CG4622 (Zinc finger CCHC domain-containing protein 8 homolog) in Drosophila melanogaster

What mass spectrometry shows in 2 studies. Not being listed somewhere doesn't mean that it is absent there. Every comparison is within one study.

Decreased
P. entomophila infection (6 h) vs uninfected [dissected guts of adult male Drosophila melanogaster]: 1.6× (n=5)
P. entomophila infection (16 h) vs uninfected [dissected guts of adult male Drosophila melanogaster]: 1.8× (n=5)
P. entomophila infection (16 h) vs uninfected [dissected guts of adult female Drosophila melanogaster]: 2.1× (n=5)

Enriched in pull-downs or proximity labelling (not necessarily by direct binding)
UV crosslinked vs non-crosslinked [oligo-dT polyA+ RNA pull-downs from Drosophila S2 cells]: 3.9× (n=3)